Title: SAOUHSC_02600 (Activator of Hsp90 ATPase homologue 1/2-like C-terminal domain-containing protein) in Staphylococcus aureus

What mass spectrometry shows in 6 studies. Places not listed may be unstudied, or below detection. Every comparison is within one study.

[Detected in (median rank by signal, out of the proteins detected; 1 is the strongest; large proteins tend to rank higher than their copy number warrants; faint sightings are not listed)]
cultured cells; no. 700 of 1500 (5 studies, 600 to 860)

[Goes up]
Staphylococcus aureus USA300 JE2 strains grown in Mueller-Hinton broth | monensin-resistant mutant 3 vs susceptible parent strain | 1.4× (n=2)

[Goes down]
ciprofloxacin-sensitive Staphylococcus aureus (strain NCTC 8325 background) | A549 cell infection environment vs TSB medium | 1.8× (n=3)